== Rattus norvegicus GTP-binding nuclear protein Ran (Ran) ==

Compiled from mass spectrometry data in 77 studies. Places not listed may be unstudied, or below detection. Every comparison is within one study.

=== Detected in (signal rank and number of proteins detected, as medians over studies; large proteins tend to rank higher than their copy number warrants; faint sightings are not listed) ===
- heart primordium; #21 of 7200 (1 study)
- primitive heart tube; #36 of 7100 (1 study)
- thymus; #33 of 3800 (1 study)
- PC12 cells; #48 of 3600 (3 studies, 40 to 61)
- blood; #41 of 1400 (1 study)
- testis; #82 of 3000 (4 studies, 25 to 130)
- INS-1 cells; #120 of 5000 (1 study)
- spleen; #95 of 2600 (1 study)
- INS-1E cells; #160 of 6300 (2 studies, 62 to 260)
- trigeminal ganglion; #160 of 4800 (1 study)
- spermatids; #150 of 4200 (1 study)
- NR8383 cells; #160 of 3700 (2 studies, 48 to 280)
- lung; #240 of 5100 (3 studies, 120 to 1600)
- Sertoli cells; #220 of 4400 (1 study)
- submandibular gland; #250 of 4700 (1 study)
- cochlea; #170 of 2000 (1 study)
- spermatocytes; #260 of 4300 (1 study)
- frontal cortex; #310 of 5800 (2 studies, 250 to 370)
- bone marrow mesenchymal stromal cells; #360 of 7300 (1 study)
- glomerulus; #400 of 6200 (1 study)
- biotube graft; #210 of 1600 (1 study)
- brain; #290 of 2800 (7 studies, 170 to 390)
- spinal cord; #410 of 5500 (4 studies, 160 to 630)
- atrial cardiomyocytes; #380 of 4400 (1 study)
- kidney; #370 of 4000 (6 studies, 250 to 620)
- prostate; #370 of 3900 (1 study)
- kidney tubules; #500 of 5900 (1 study)
- skeletal muscle; #340 of 2600 (2 studies, 280 to 400)
- cerebellar white matter; #490 of 4900 (1 study)
- neurointermediate lobe of pituitary; #620 of 7400 (2 studies, 470 to 770)
- cerebellum molecular layer; #520 of 5100 (1 study)
- heart left ventricle; #430 of 3300 (3 studies, 350 to 750)
- liver microtissues; #230 of 880 (1 study)
- liver; #440 of 2900 (10 studies, middle half 370 to 670)
- hippocampus; #510 of 4000 (3 studies, 290 to 820)
- muscle; #340 of 1400 (1 study)
- cardiomyocyte-neuron co-culture; #450 of 2500 (1 study)
- cardiomyocytes; #600 of 4000 (3 studies, 290 to 850)
- retina; #180 of 350 (1 study)
- lateral septum; #610 of 3800 (1 study)
- heart; #710 of 4100 (10 studies, middle half 460 to 1000)
- periodontal ligament; #340 of 600 (1 study)
- visual cortex; #650 of 1900 (1 study)
- urine; #740 of 1900 (1 study)

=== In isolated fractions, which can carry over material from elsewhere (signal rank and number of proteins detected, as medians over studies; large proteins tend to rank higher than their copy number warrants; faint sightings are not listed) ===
- INS-1E cells, cytoplasm; #43 of 6800 (1 study)
- BxPC-3 cells, extracellular vesicles (Homo sapiens with Rattus norvegicus); #50 of 960 (1 study)
- PC12 cells, culture medium; #77 of 1900 (1 study)
- cultured neuronal cells, culture medium; #160 of 2900 (1 study)
- INS-1E cells, nucleus; #300 of 9300 (1 study)
- spleen, extracellular matrix extract; #110 of 480 (1 study)
- frontal cortex, synaptosomes; #460 of 6700 (1 study)
- C6 cells, culture medium; #150 of 630 (1 study)
- L6 myoblasts, membranes; #620 of 6200 (1 study)
- spermatids, manchette; #320 of 1700 (1 study)
- NR8383 cells, culture medium; #220 of 780 (1 study)
- INS-1E cells, membranes; #800 of 9300 (1 study)
- cultured neurons, membranes; #500 of 2300 (1 study)
- hippocampus, synaptosomes; #480 of 2100 (1 study)
- cardiomyocytes, membranes and myofilaments; #430 of 1500 (1 study)

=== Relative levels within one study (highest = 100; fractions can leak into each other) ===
- testis 100, brain 44, spleen 44, lung 39, down to heart 21
- testis 100, lung 38, kidney 33, skeletal muscle 27
- testis 100, brain 43, kidney 26, liver 23
- fractions of INS-1E cells: cytoplasm 100, whole 30, nucleus 16, membranes 3

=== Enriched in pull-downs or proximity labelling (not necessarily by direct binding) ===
- catalytically inactive Tent5a M1 pull-down vs uninduced control pull-down — anti-HA pull-downs from rat INS-1E cells — 2× (n=4)

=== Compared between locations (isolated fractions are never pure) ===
- brain vs liver — Rattus norvegicus — 1.8× higher (n=3)
- cytoplasm vs total lysate — Rattus norvegicus INS-1E cells — 2.1× higher (n=3)
- membrane fraction vs total lysate — Rattus norvegicus INS-1E cells — 11× lower (n=3)
- nucleus vs total lysate — Rattus norvegicus INS-1E cells — 2× lower (n=3)
- liver vs brain — Rattus norvegicus — 2× lower (n=8, technical repeats)
- testis vs liver, both fresh frozen — Rattus norvegicus — 3.6× higher (n=4)
- testis vs kidney — Rattus norvegicus — 3.1× higher (n=4)
- testis vs liver — Rattus norvegicus — 3.5× higher (n=3)